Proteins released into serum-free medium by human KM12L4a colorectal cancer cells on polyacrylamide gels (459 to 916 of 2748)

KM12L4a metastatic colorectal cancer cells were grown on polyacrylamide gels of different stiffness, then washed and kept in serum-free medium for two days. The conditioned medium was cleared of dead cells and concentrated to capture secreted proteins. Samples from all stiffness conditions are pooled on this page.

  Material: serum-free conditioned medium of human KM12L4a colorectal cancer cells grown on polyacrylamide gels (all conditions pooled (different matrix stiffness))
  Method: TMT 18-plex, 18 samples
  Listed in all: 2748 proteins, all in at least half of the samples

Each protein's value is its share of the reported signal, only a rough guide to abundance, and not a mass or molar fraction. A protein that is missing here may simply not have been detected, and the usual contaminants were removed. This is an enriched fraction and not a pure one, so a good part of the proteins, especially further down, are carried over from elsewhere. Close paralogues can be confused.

AIFM1 [O95831]: 0.055%, known location: mitochondrion and cytoplasm; WDR11 [Q9BZH6]: 0.055%, known location: cytoplasm and cytoskeleton; UGDH [O60701]: 0.054%; RPS27A/UBA52/UBB/… [P62979]: 0.054%, known location: cytoplasm and nucleus; SMC1A [Q14683]: 0.054%, known location: nucleus and chromosome; HNRNPDL [O14979]: 0.054%, known location: nucleus and cytoplasm; TIMP1 [P01033]: 0.053%, known location: secreted; DDX3X/DDX3Y [O00571]: 0.053%, known location: cell membrane and nucleus; ABCE1 [P61221]: 0.053%, known location: cytoplasm and mitochondrion; EIF1AX/EIF1AY [P47813]: 0.053%, known location: cytoplasm; DIAPH1 [O60610]: 0.053%, known location: cell membrane and cell projection; DDAH1 [O94760]: 0.053%; VPS35 [Q96QK1]: 0.053%, known location: cytoplasm and membrane.
PSMA7 [O14818]: 0.053%, known location: cytoplasm and nucleus; PDIA6 [Q15084]: 0.053%, known location: endoplasmic reticulum and cell membrane; BLMH [Q13867]: 0.053%, known location: cytoplasm and cytoplasmic granule; FH [P07954]: 0.053%, known location: mitochondrion and cytoplasm; SNRPB2 [P08579]: 0.052%, known location: nucleus; SRSF1 [Q07955]: 0.052%, known location: cytoplasm and nucleus; EIF3J [O75822]: 0.052%, known location: cytoplasm; PAFAH1B1 [P43034]: 0.052%, known location: cytoplasm and cytoskeleton; APEX1 [P27695]: 0.052%, known location: nucleus and nucleolus; FDPS [P14324]: 0.052%, known location: cytoplasm; RUVBL1 [Q9Y265]: 0.052%, known location: nucleus and nucleoplasm; PSPC1 [Q8WXF1]: 0.051%, known location: nucleus and nucleolus; COPB1 [P53618]: 0.051%, known location: cytoplasm and Golgi.
PITPNB [P48739]: 0.051%, known location: Golgi and endoplasmic reticulum; RPL9 [P32969]: 0.051%, known location: cytoplasm; RPL27A [P46776]: 0.051%, known location: cytoplasm; HADHA [P40939]: 0.051%, known location: mitochondrion; HDGF [P51858]: 0.051%, known location: nucleus and cytoplasm; G6PD [P11413]: 0.051%, known location: cytoplasm and cytosol; RACGAP1 [Q9H0H5]: 0.051%, known location: nucleus and cytoplasm; PSMC3 [P17980]: 0.05%, known location: cytoplasm and nucleus; MGAT5 [Q09328]: 0.05%, known location: Golgi and secreted; NRP1 [O14786]: 0.05%, known location: secreted and mitochondrion; VBP1 [P61758]: 0.05%, known location: cytoplasm and nucleus; CKAP4 [Q07065]: 0.05%, known location: endoplasmic reticulum and cell membrane; NHERF1 [O14745]: 0.05%, known location: cytoplasm and apical cell membrane.
RPL28 [P46779]: 0.05%, known location: cytoplasm; QSOX2 [Q6ZRP7]: 0.05%, known location: membrane and secreted; RPLP2 [P05387]: 0.05%; ITGB1 [P05556]: 0.05%, known location: cell membrane and cell projection; CTNNB1 [P35222]: 0.05%, known location: cytoplasm and nucleus; MARS1 [P56192]: 0.05%, known location: cytoplasm and cytosol; OXCT1 [P55809]: 0.049%, known location: mitochondrion; LAMB3 [Q13751]: 0.049%, known location: secreted and extracellular space; EFTUD2 [Q15029]: 0.049%, known location: nucleus; RPS13 [P62277]: 0.049%, known location: cytoplasm and nucleus; GFPT1 [Q06210]: 0.049%; RPS10 [P46783]: 0.049%, known location: cytoplasm and nucleus; FKBP3 [Q00688]: 0.049%, known location: nucleus.
CYCS [P99999]: 0.049%, known location: mitochondrion; SLC25A3 [Q00325]: 0.049%, known location: mitochondrion; BTF3 [P20290]: 0.048%, known location: cytoplasm and nucleus; ECHS1 [P30084]: 0.048%, known location: mitochondrion; DSP [P15924]: 0.048%, known location: cell junction and desmosome; RPL24 [P83731]: 0.047%, known location: cytoplasm; MANBA [O00462]: 0.047%, known location: lysosome; TIMM44 [O43615]: 0.047%, known location: mitochondrion; RPL34 [P49207]: 0.047%, known location: cytoplasm and cytosol; PRDX2 [P32119]: 0.047%, known location: cytoplasm; RPS20 [P60866]: 0.047%, known location: cytoplasm; CD55 [P08174]: 0.046%, known location: cell membrane and secreted; NUCB2 [P80303]: 0.046%, known location: Golgi and membrane.
RPTOR [Q8N122]: 0.046%, known location: lysosome and cytoplasm; PSMB1 [P20618]: 0.046%, known location: cytoplasm and nucleus; PPP2CA [P67775]: 0.046%, known location: cytoplasm and nucleus; NAP1L1 [P55209]: 0.046%, known location: nucleus and melanosome; HNRNPA0 [Q13151]: 0.046%, known location: nucleus; RNPEP [Q9H4A4]: 0.046%, known location: secreted; CAPRIN1 [Q14444]: 0.046%, known location: cytoplasm and cytoplasmic ribonucleoprotein granule; PLS3 [P13797]: 0.046%, known location: cytoplasm; DKC1 [O60832]: 0.045%, known location: nucleus and nucleolus; CDC37 [Q16543]: 0.045%, known location: cytoplasm; SERPINH1 [P50454]: 0.045%, known location: endoplasmic reticulum; MATR3 [P43243]: 0.045%, known location: nucleus; TSN [Q15631]: 0.045%, known location: cytoplasm and nucleus.
EIF3H [O15372]: 0.045%, known location: cytoplasm; DNAJB1 [P25685]: 0.045%, known location: cytoplasm and nucleus; SNRNP70 [P08621]: 0.045%, known location: nucleus and nucleoplasm; ATIC [P31939]: 0.045%, known location: cytoplasm and cytosol; IFI30 [P13284]: 0.045%, known location: secreted and lysosome; GART [P22102]: 0.044%; RPL23 [P62829]: 0.044%, known location: cytoplasm; G3BP2 [Q9UN86]: 0.044%, known location: cytoplasm and stress granule; MYL6 [P60660]: 0.044%; PSMB7 [Q99436]: 0.044%, known location: cytoplasm and nucleus; BZW2 [Q9Y6E2]: 0.044%, known location: cytoplasm; RCN1 [Q15293]: 0.044%, known location: endoplasmic reticulum; RPS11 [P62280]: 0.044%, known location: cytoplasm and nucleus.
DNAJB11 [Q9UBS4]: 0.044%, known location: endoplasmic reticulum; VDAC3 [Q9Y277]: 0.043%, known location: mitochondrion and membrane; PPM1G [O15355]: 0.043%, known location: cytoplasm and membrane; BAZ1B [Q9UIG0]: 0.043%, known location: nucleus; GCNT3 [O95395]: 0.043%, known location: Golgi; NOMO1/NOMO3/NOMO2 [Q15155]: 0.043%, known location: endoplasmic reticulum; TCEA1 [P23193]: 0.043%, known location: nucleus; NANS [Q9NR45]: 0.043%; CBX5 [P45973]: 0.043%, known location: nucleus and chromosome; MKI67 [P46013]: 0.043%, known location: chromosome and nucleus; COPS4 [Q9BT78]: 0.043%, known location: cytoplasm and nucleus; PTPRK [Q15262]: 0.043%, known location: cell junction and adherens junction; BOLA2 [Q9H3K6]: 0.043%, known location: cytoplasm and nucleus.
PGRMC1 [O00264]: 0.043%, known location: microsome membrane and smooth endoplasmic reticulum membrane; QARS1 [P47897]: 0.043%, known location: cytoplasm and cytosol; DLD [P09622]: 0.043%, known location: mitochondrion and nucleus; LTBP1 [Q14766]: 0.043%, known location: secreted and extracellular space; SRSF6 [Q13247]: 0.043%, known location: nucleus; AHSA1 [O95433]: 0.042%, known location: cytoplasm and cytosol; LIPG [Q9Y5X9]: 0.042%, known location: secreted; CDC42 [P60953]: 0.042%, known location: cell membrane and cytoplasm; EWSR1 [Q01844]: 0.042%, known location: nucleus and cytoplasm; TOP2A [P11388]: 0.042%, known location: cytoplasm and nucleus; DNAJC8 [O75937]: 0.042%, known location: nucleus; U2AF2 [P26368]: 0.042%, known location: nucleus; CPVL [Q9H3G5]: 0.042%.
NCKAP1 [Q9Y2A7]: 0.042%, known location: cell membrane and cell projection; RPL38 [P63173]: 0.042%, known location: cytoplasm; MYO1C [O00159]: 0.042%, known location: cytoplasm and nucleus; HNRNPH1 [P31943]: 0.042%, known location: nucleus and nucleoplasm; NUCKS1 [Q9H1E3]: 0.042%, known location: nucleus and chromosome; BCAP31 [P51572]: 0.042%, known location: endoplasmic reticulum; SERPINB5 [P36952]: 0.042%, known location: secreted and extracellular space; AP1M2 [Q9Y6Q5]: 0.041%, known location: Golgi and cytoplasmic vesicle; RAC1 [P63000]: 0.041%, known location: cell membrane and melanosome; SRP14 [P37108]: 0.041%, known location: cytoplasm; CKAP5 [Q14008]: 0.041%, known location: cytoplasm and cytoskeleton; ERH [P84090]: 0.041%, known location: nucleus; RPA1 [P27694]: 0.041%, known location: nucleus and pml body.
ANXA4 [P09525]: 0.041%, known location: zymogen granule membrane; HPRT1 [P00492]: 0.041%, known location: cytoplasm; KPNB1 [Q14974]: 0.041%, known location: cytoplasm and nucleus; CDH17 [Q12864]: 0.041%, known location: cell membrane; SF3A3 [Q12874]: 0.04%, known location: nucleus; MAT2A [P31153]: 0.04%; SBDS [Q9Y3A5]: 0.04%, known location: cytoplasm and nucleus; NUDT5 [Q9UKK9]: 0.04%, known location: nucleus; DNM2 [P50570]: 0.04%, known location: cytoplasm and cytoskeleton; ARPC4 [P59998]: 0.04%, known location: cytoplasm and cytoskeleton; LDLR [P01130]: 0.04%, known location: cell membrane and membrane; LAMA5 [O15230]: 0.04%, known location: secreted and extracellular space; ASNS [P08243]: 0.04%.
GLO1 [Q04760]: 0.04%; RAB6A [P20340]: 0.04%, known location: Golgi and cytoplasmic vesicle; FUS [P35637]: 0.04%, known location: nucleus; DLST [P36957]: 0.04%, known location: mitochondrion and nucleus; CPD [O75976]: 0.04%, known location: cell membrane; RPL18 [Q07020]: 0.039%, known location: cytoplasm and cytosol; GALNT10 [Q86SR1]: 0.039%, known location: Golgi; DDX23 [Q9BUQ8]: 0.039%, known location: nucleus and chromosome; GALNT6 [Q8NCL4]: 0.039%, known location: Golgi; CNP [P09543]: 0.039%, known location: membrane and melanosome; PTPRF [P10586]: 0.039%, known location: membrane; ILF2 [Q12905]: 0.039%, known location: nucleus and nucleolus; CS [O75390]: 0.039%, known location: mitochondrion.
USP39 [Q53GS9]: 0.039%, known location: nucleus; ST14 [Q9Y5Y6]: 0.039%, known location: membrane; IMMT [Q16891]: 0.039%, known location: mitochondrion; CORO1B [Q9BR76]: 0.039%, known location: cytoplasm and cytoskeleton; RPL12 [P30050]: 0.039%, known location: cytoplasm; ATP6V1A [P38606]: 0.039%, known location: cytoplasm and cytosol; RPS5 [P46782]: 0.039%, known location: cytoplasm and nucleus; UGP2 [Q16851]: 0.039%, known location: cytoplasm; S100A13 [Q99584]: 0.039%, known location: cytoplasm and secreted; LASP1 [Q14847]: 0.039%, known location: cytoplasm and cell cortex; MCM3 [P25205]: 0.038%, known location: nucleus and chromosome; TRAP1 [Q12931]: 0.038%, known location: mitochondrion; CTTN [Q14247]: 0.038%, known location: cytoplasm and cytoskeleton.
ATAD3A [Q9NVI7]: 0.038%, known location: mitochondrion; CHD4 [Q14839]: 0.038%, known location: nucleus and cytoplasm; RPS7 [P62081]: 0.038%, known location: cytoplasm and cytoskeleton; ANXA11 [P50995]: 0.038%, known location: cytoplasm and melanosome; LRPAP1 [P30533]: 0.038%, known location: rough endoplasmic reticulum lumen and endoplasmic reticulum; RPL35A [P18077]: 0.038%, known location: cytoplasm; RBM39 [Q14498]: 0.038%, known location: nucleus; PRMT5 [O14744]: 0.038%, known location: cytoplasm and nucleus; GTF2I [P78347]: 0.038%, known location: cytoplasm and nucleus; CST3 [P01034]: 0.038%, known location: secreted; PACSIN2 [Q9UNF0]: 0.037%, known location: cytoplasm and cytoskeleton; GM2A [P17900]: 0.037%, known location: lysosome; GRPEL1 [Q9HAV7]: 0.037%, known location: mitochondrion.
MESD [Q14696]: 0.037%, known location: endoplasmic reticulum; VEGFA [P15692]: 0.037%, known location: cytoplasm and nucleus; PNP [P00491]: 0.037%, known location: cytoplasm; USP14 [P54578]: 0.037%, known location: cytoplasm and cell membrane; LRRC59 [Q96AG4]: 0.037%, known location: microsome membrane and endoplasmic reticulum; SCPEP1 [Q9HB40]: 0.037%, known location: secreted; IL1R2 [P27930]: 0.037%, known location: secreted and cell membrane; LAD1 [O00515]: 0.037%, known location: secreted and extracellular space; EIF3L [Q9Y262]: 0.037%, known location: cytoplasm; RPS12 [P25398]: 0.037%, known location: cytoplasm and nucleus; EIF5B [O60841]: 0.037%, known location: cytoplasm; EIF4A2 [Q14240]: 0.036%; LRRFIP1 [Q32MZ4]: 0.036%, known location: nucleus and cytoplasm.
PSMA3 [P25788]: 0.036%, known location: cytoplasm and nucleus; ATP5F1B [P06576]: 0.036%, known location: mitochondrion; ETFB [P38117]: 0.036%, known location: mitochondrion; MCM6 [Q14566]: 0.036%, known location: nucleus and chromosome; ST13/ST13P5/ST13P4 [P50502]: 0.036%, known location: cytoplasm; NAMPT [P43490]: 0.036%, known location: nucleus and cytoplasm; RPS18 [P62269]: 0.036%, known location: cytoplasm; TJP2 [Q9UDY2]: 0.036%, known location: cell junction and adherens junction; FUCA1 [P04066]: 0.036%, known location: lysosome; CCDC6 [Q16204]: 0.036%, known location: cytoplasm and cytoskeleton; SNRPA [P09012]: 0.036%, known location: nucleus; CD9 [P21926]: 0.036%, known location: cell membrane and membrane; KIF23 [Q02241]: 0.035%, known location: nucleus and cytoplasm.
SET/SETSIP [Q01105]: 0.035%, known location: cytoplasm and cytosol; GLA [P06280]: 0.035%, known location: lysosome; LSR [Q86X29]: 0.035%, known location: cell membrane and cell junction; FBL [P22087]: 0.035%, known location: nucleus and nucleolus; HNRNPR [O43390]: 0.035%, known location: nucleus and microsome; DPP3 [Q9NY33]: 0.035%, known location: cytoplasm and cytosol; TWF1 [Q12792]: 0.035%, known location: cytoplasm and cytoskeleton; TMPO [P42166]: 0.035%, known location: nucleus and chromosome; SDCBP [O00560]: 0.035%, known location: cell junction and focal adhesion; HSPH1 [Q92598]: 0.035%, known location: cytoplasm; KITLG [P21583]: 0.035%, known location: cell membrane and cytoplasm; GMPS [P49915]: 0.035%, known location: cytoplasm and cytosol; MYL1/MYL3 [P05976]: 0.035%.
CAPZA1 [P52907]: 0.035%, known location: cytoplasm and cytoskeleton; ERP44 [Q9BS26]: 0.035%, known location: endoplasmic reticulum; HSPA13 [P48723]: 0.034%, known location: microsome and endoplasmic reticulum; RPS24 [P62847]: 0.034%, known location: cytoplasm and nucleus; VIM [P08670]: 0.034%, known location: cytoplasm and cytoskeleton; CAPN2 [P17655]: 0.034%, known location: cytoplasm and cell membrane; NASP [P49321]: 0.034%, known location: cytoplasm and nucleus; SEPTIN7 [Q16181]: 0.034%, known location: cytoplasm and chromosome; RNASE4 [P34096]: 0.034%, known location: secreted; TBL1XR1/TBL1Y/TBL1X [Q9BZK7]: 0.034%, known location: nucleus; TPT1 [P13693]: 0.034%, known location: cytoplasm; ARPC2 [O15144]: 0.034%, known location: cytoplasm and cytoskeleton; ACOT7 [O00154]: 0.034%, known location: cytoplasm and cytosol.
RAB14 [P61106]: 0.034%, known location: recycling endosome and early endosome membrane; MTREX [P42285]: 0.034%, known location: nucleus and nucleoplasm; FUBP1 [Q96AE4]: 0.034%, known location: nucleus; DNAJC7 [Q99615]: 0.034%, known location: cytoplasm and nucleus; GBA1 [P04062]: 0.033%, known location: lysosome; GNPDA1 [P46926]: 0.033%, known location: cytoplasm; CSDE1 [O75534]: 0.033%, known location: cytoplasm and stress granule; THRAP3 [Q9Y2W1]: 0.033%, known location: nucleus and nucleoplasm; OSBP [P22059]: 0.033%, known location: cytoplasm and cytosol; ADSL [P30566]: 0.033%; HMGB3 [O15347]: 0.033%, known location: nucleus and chromosome; EEF1D [P29692]: 0.033%, known location: nucleus; PSME2 [Q9UL46]: 0.033%.
PSMB5 [P28074]: 0.033%, known location: cytoplasm and nucleus; BANF1 [O75531]: 0.033%, known location: nucleus and chromosome; LONP1 [P36776]: 0.033%, known location: mitochondrion; MYBBP1A [Q9BQG0]: 0.032%, known location: cytoplasm and nucleus; PSMC1 [P62191]: 0.032%, known location: cytoplasm and nucleus; EIF4A3 [P38919]: 0.032%, known location: nucleus and cytoplasm; RAB10 [P61026]: 0.032%, known location: cytoplasmic vesicle membrane and Golgi; GLUD1/GLUD2 [P00367]: 0.032%, known location: mitochondrion and endoplasmic reticulum; FAT1 [Q14517]: 0.032%, known location: cell membrane and nucleus; PRPF19 [Q9UMS4]: 0.032%, known location: nucleus and nucleoplasm; KPNA2 [P52292]: 0.032%, known location: cytoplasm and nucleus; UBR4 [Q5T4S7]: 0.032%, known location: cytoplasm and cytoskeleton; RPL30 [P62888]: 0.032%, known location: cytoplasm.
GCNT1 [Q02742]: 0.032%, known location: Golgi; ACTR2 [P61160]: 0.032%, known location: cytoplasm and cytoskeleton; CHCHD3 [Q9NX63]: 0.032%, known location: mitochondrion and cytoplasm; PSMD1 [Q99460]: 0.032%; DNAJC2 [Q99543]: 0.032%, known location: nucleus and cytoplasm; RAB7A [P51149]: 0.032%, known location: cytoplasmic vesicle and phagosome membrane; GALNS [P34059]: 0.032%, known location: lysosome; CTBP2 [P56545]: 0.032%, known location: nucleus and synapse; COL1A2 [P08123]: 0.031%, known location: secreted and extracellular space; NPNT [Q6UXI9]: 0.031%, known location: secreted and extracellular space; PLS1 [Q14651]: 0.031%, known location: cytoplasm and cell projection; H2BC13/H2BC14/H2BC15/… [Q99880]: 0.031%, known location: nucleus and chromosome; HSPB1 [P04792]: 0.031%, known location: cytoplasm and nucleus.
ARPC1A [Q92747]: 0.031%, known location: cytoplasm and cytoskeleton; THYN1 [Q9P016]: 0.031%, known location: nucleus; PEPD [P12955]: 0.031%; RPL32 [P62910]: 0.031%, known location: cytoplasm; THUMPD1 [Q9NXG2]: 0.031%; MAN2B1 [O00754]: 0.031%, known location: lysosome; H1-0 [P07305]: 0.031%, known location: nucleus and chromosome; YWHAQ [P27348]: 0.031%, known location: cytoplasm; BUB3 [O43684]: 0.031%, known location: nucleus and chromosome; MARCKS [P29966]: 0.031%, known location: cell membrane and cytoplasm; DNAJC3 [Q13217]: 0.031%, known location: endoplasmic reticulum; AP2A1 [O95782]: 0.031%, known location: cell membrane and membrane; MAPK1 [P28482]: 0.031%, known location: cytoplasm and cytoskeleton.
SARNP [P82979]: 0.031%, known location: nucleus; NSF [P46459]: 0.03%, known location: cytoplasm; VAPA [Q9P0L0]: 0.03%, known location: endoplasmic reticulum and cell membrane; SEPTIN9 [Q9UHD8]: 0.03%, known location: cytoplasm and cytoskeleton; SHMT2 [P34897]: 0.03%, known location: mitochondrion and cytoplasm; SRP68 [Q9UHB9]: 0.03%, known location: cytoplasm and nucleus; NOP56 [O00567]: 0.03%, known location: nucleus and nucleolus; CA2 [P00918]: 0.03%, known location: cytoplasm and cell membrane; PSMA6 [P60900]: 0.03%, known location: cytoplasm and nucleus; PSMA5 [P28066]: 0.03%, known location: cytoplasm and nucleus; EIF2A [Q9BY44]: 0.03%; RCC1 [P18754]: 0.03%, known location: nucleus and chromosome; RPL35 [P42766]: 0.03%, known location: cytoplasm.
BPNT1 [O95861]: 0.03%; TNC [P24821]: 0.03%, known location: secreted and extracellular space; SLC25A11 [Q02978]: 0.03%, known location: mitochondrion; ACO1 [P21399]: 0.03%, known location: cytoplasm and cytosol; MUC5AC [P98088]: 0.03%, known location: secreted; TBCB [Q99426]: 0.03%, known location: cytoplasm and cytoskeleton; MTAP [Q13126]: 0.03%, known location: cytoplasm and nucleus; BZW1 [Q7L1Q6]: 0.03%; ACIN1 [Q9UKV3]: 0.03%, known location: nucleus and nucleoplasm; EIF3D [O15371]: 0.029%, known location: cytoplasm; DSTN [P60981]: 0.029%; PFKM [P08237]: 0.029%, known location: cytoplasm; VIL1 [P09327]: 0.029%, known location: cytoplasm and cytoskeleton.
GPC4 [O75487]: 0.029%, known location: cell membrane and secreted; HMGN1 [P05114]: 0.029%, known location: nucleus and cytoplasm; RPL31 [P62899]: 0.029%, known location: cytoplasm; AP2M1 [Q96CW1]: 0.029%, known location: cell membrane and membrane; SCP2 [P22307]: 0.029%, known location: peroxisome and cytoplasm; API5 [Q9BZZ5]: 0.029%, known location: nucleus and cytoplasm; DDX18 [Q9NVP1]: 0.029%, known location: nucleus and nucleolus; KHSRP [Q92945]: 0.029%, known location: nucleus and cytoplasm; CCAR2 [Q8N163]: 0.029%, known location: nucleus and cytoplasm; SMOC2 [Q9H3U7]: 0.029%, known location: secreted and extracellular space; NAP1L4 [Q99733]: 0.028%, known location: nucleus and cytoplasm; SMARCC2 [Q8TAQ2]: 0.028%, known location: nucleus; SERPINB6 [P35237]: 0.028%, known location: cytoplasm.
SCML2 [Q9UQR0]: 0.028%, known location: nucleus; UBE2M [P61081]: 0.028%; MAN1A2 [O60476]: 0.028%, known location: Golgi; PKP2 [Q99959]: 0.028%, known location: nucleus and cell junction; UBTF [P17480]: 0.028%, known location: nucleus and nucleolus; USP15 [Q9Y4E8]: 0.028%, known location: cytoplasm and nucleus; GUSB [P08236]: 0.028%, known location: lysosome; UBE2E1/UBE2E2/UBE2E3 [P51965]: 0.028%, known location: nucleus; IDH2 [P48735]: 0.028%, known location: mitochondrion; PFDN2 [Q9UHV9]: 0.028%, known location: nucleus and cytoplasm; RPL22 [P35268]: 0.028%, known location: cytoplasm; PPP1CC [P36873]: 0.028%, known location: cytoplasm and nucleus; PFAS [O15067]: 0.028%, known location: cytoplasm.
PTPN11 [Q06124]: 0.027%, known location: cytoplasm and nucleus; CHMP2B [Q9UQN3]: 0.027%, known location: cytoplasm and cytosol; PSMD14 [O00487]: 0.027%; KHDRBS1 [Q07666]: 0.027%, known location: nucleus and cytoplasm; PTPA [Q15257]: 0.027%, known location: cytoplasm and nucleus; RPN1 [P04843]: 0.027%, known location: endoplasmic reticulum and melanosome; FEN1 [P39748]: 0.027%, known location: nucleus and nucleolus; CNDP2 [Q96KP4]: 0.027%, known location: cytoplasm; DDX1 [Q92499]: 0.027%, known location: nucleus and cytoplasm; DDX46 [Q7L014]: 0.027%, known location: nucleus and cajal body; CSNK2A3/CSNK2A1 [Q8NEV1]: 0.027%; L1RE1 [Q9UN81]: 0.027%, known location: nucleus and nucleolus; TES [Q9UGI8]: 0.027%, known location: cytoplasm and cell junction.
ARHGAP18 [Q8N392]: 0.027%, known location: cytoplasm; ARCN1 [P48444]: 0.027%, known location: cytoplasm and Golgi; S100A10 [P60903]: 0.027%; SMARCA5 [O60264]: 0.027%, known location: nucleus and chromosome; AGL [P35573]: 0.027%, known location: cytoplasm; PGD [P52209]: 0.027%, known location: cytoplasm; ATP5F1C [P36542]: 0.027%, known location: mitochondrion; PSMD3 [O43242]: 0.027%; EIF5 [P55010]: 0.027%, known location: cytoplasm; AP3D1 [O14617]: 0.027%, known location: cytoplasm and Golgi; SMARCC1 [Q92922]: 0.027%, known location: nucleus and cytoplasm; VPS26A [O75436]: 0.027%, known location: cytoplasm and endosome membrane; CLIC4 [Q9Y696]: 0.027%, known location: cytoplasm and cytoskeleton.
CD59 [P13987]: 0.027%, known location: cell membrane and secreted; OAT [P04181]: 0.027%, known location: mitochondrion; PSIP1 [O75475]: 0.027%, known location: nucleus; USP5 [P45974]: 0.026%, known location: cytoplasm and stress granule; EML4 [Q9HC35]: 0.026%, known location: cytoplasm and cytoskeleton; STRAP [Q9Y3F4]: 0.026%, known location: cytoplasm and nucleus; DNAH5 [Q8TE73]: 0.026%, known location: cytoplasm and cytoskeleton; ADSS2 [P30520]: 0.026%, known location: cytoplasm and mitochondrion; MINPP1 [Q9UNW1]: 0.026%, known location: endoplasmic reticulum and secreted; UXS1 [Q8NBZ7]: 0.026%, known location: Golgi; PABPC4 [Q13310]: 0.026%, known location: cytoplasm; ROBO1 [Q9Y6N7]: 0.026%, known location: cell membrane and cell projection; PIN4 [Q9Y237]: 0.026%, known location: nucleus and nucleolus.
DDOST [P39656]: 0.026%, known location: endoplasmic reticulum; TAGLN2 [P37802]: 0.026%; CAMK2D/CAMK2A/CAMK2B [Q13557]: 0.026%, known location: cell membrane and sarcolemma; RCN3 [Q96D15]: 0.026%, known location: endoplasmic reticulum; EBNA1BP2 [Q99848]: 0.026%, known location: nucleus and nucleolus; TXNDC12 [O95881]: 0.026%, known location: endoplasmic reticulum; SLC25A24 [Q6NUK1]: 0.026%, known location: mitochondrion; IMUP [Q9GZP8]: 0.026%, known location: nucleus; IPO9 [Q96P70]: 0.026%, known location: cytoplasm and nucleus; CHMP1B [Q7LBR1]: 0.026%, known location: cytoplasm and cytosol; HNRNPUL2 [Q1KMD3]: 0.026%, known location: nucleus; SRSF11 [Q05519]: 0.026%, known location: nucleus; EFNA1 [P20827]: 0.025%, known location: cell membrane and secreted.
YBX1 [P67809]: 0.025%, known location: cytoplasm and nucleus; SAFB2 [Q14151]: 0.025%, known location: cytoplasm and nucleus; PITPNA [Q00169]: 0.025%, known location: cytoplasm and nucleus; RAB35 [Q15286]: 0.025%, known location: cell membrane and membrane; SF3A2 [Q15428]: 0.025%, known location: nucleus; PTPRZ1 [P23471]: 0.025%, known location: cell membrane and secreted; PROS1 [P07225]: 0.025%, known location: secreted; EXT2 [Q93063]: 0.025%, known location: Golgi and endoplasmic reticulum; GLRX3 [O76003]: 0.025%, known location: cytoplasm and cytosol; TLN2 [Q9Y4G6]: 0.025%, known location: cytoplasm and cell junction; MRTO4 [Q9UKD2]: 0.025%, known location: nucleus and nucleolus; CEP55 [Q53EZ4]: 0.025%, known location: cytoplasm and cytoskeleton; SEMA3A [Q14563]: 0.025%, known location: secreted.
SLTM [Q9NWH9]: 0.025%, known location: nucleus; EML2 [O95834]: 0.025%, known location: cytoplasm and cytoskeleton; SLC38A10 [Q9HBR0]: 0.024%, known location: membrane; MGAM2 [Q2M2H8]: 0.024%, known location: membrane; PPP5C [P53041]: 0.024%, known location: nucleus and cytoplasm; ZC3H15 [Q8WU90]: 0.024%, known location: cytoplasm and nucleus; RAB8A [P61006]: 0.024%, known location: cell membrane and Golgi; PRPF40A [O75400]: 0.024%, known location: nucleus; HMGA1 [P17096]: 0.024%, known location: nucleus and chromosome; CDV3 [Q9UKY7]: 0.024%, known location: cytoplasm; PDHX [O00330]: 0.024%, known location: mitochondrion; LFNG [Q8NES3]: 0.024%, known location: Golgi; CKMT1A [P12532]: 0.024%, known location: mitochondrion.
DSC2 [Q02487]: 0.024%, known location: cell membrane and cell junction; RBM14 [Q96PK6]: 0.024%, known location: nucleus and nucleolus; RBM25 [P49756]: 0.024%, known location: nucleus and cytoplasm; CCDC124 [Q96CT7]: 0.024%, known location: cytoplasm and cytoskeleton; RPRD1B [Q9NQG5]: 0.024%, known location: nucleus; FXR1 [P51114]: 0.024%, known location: cytoplasm and cytoplasmic ribonucleoprotein granule; TPM1 [P09493]: 0.024%, known location: cytoplasm and cytoskeleton; G3BP1 [Q13283]: 0.024%, known location: cytoplasm and cytosol; RPS23 [P62266]: 0.023%, known location: cytoplasm and cytosol; ULBP2 [Q9BZM5]: 0.023%, known location: cell membrane and endoplasmic reticulum; NME1 [P15531]: 0.023%, known location: cytoplasm and nucleus; ARHGEF1 [Q92888]: 0.023%, known location: cytoplasm and membrane; EIF3G [O75821]: 0.023%, known location: cytoplasm and nucleus.
CLN5 [O75503]: 0.023%, known location: lysosome and membrane; RRP12 [Q5JTH9]: 0.023%, known location: nucleus and nucleolus; RARRES1 [P49788]: 0.023%, known location: membrane and secreted; CUL1 [Q13616]: 0.023%; CHORDC1 [Q9UHD1]: 0.023%; GRB2 [P62993]: 0.023%, known location: nucleus and cytoplasm; GNB1 [P62873]: 0.023%; PTGES3 [Q15185]: 0.023%, known location: cytoplasm; RALA [P11233]: 0.023%, known location: cell membrane and cleavage furrow; ACTR1A [P61163]: 0.023%, known location: cytoplasm and cytoskeleton; CPNE1 [Q99829]: 0.023%, known location: nucleus and cytoplasm; MST1 [P26927]: 0.023%, known location: secreted; YTHDF2 [Q9Y5A9]: 0.023%, known location: cytoplasm and cytosol.
ASPM [Q8IZT6]: 0.023%, known location: cytoplasm and cytoskeleton; SRSF2 [Q01130]: 0.023%, known location: nucleus and nucleoplasm; ILKAP [Q9H0C8]: 0.023%, known location: cytoplasm; SPINT2 [O43291]: 0.023%, known location: cell membrane and cytoplasm; TRIP10 [Q15642]: 0.023%, known location: cytoplasm and cytoskeleton; SEPTIN11 [Q9NVA2]: 0.023%, known location: cytoplasm and cytoskeleton; HTATIP2 [Q9BUP3]: 0.023%, known location: cytoplasm; SRSF4 [Q08170]: 0.022%, known location: nucleus; RPA2 [P15927]: 0.022%, known location: nucleus and pml body; SMS [P52788]: 0.022%; TCERG1 [O14776]: 0.022%, known location: nucleus; TCN1 [P20061]: 0.022%, known location: secreted; FARSB [Q9NSD9]: 0.022%, known location: cytoplasm.
POF1B [Q8WVV4]: 0.022%, known location: cell junction and tight junction; ATP6V1E1 [P36543]: 0.022%, known location: apical cell membrane and cytoplasmic vesicle; MAT2B [Q9NZL9]: 0.022%.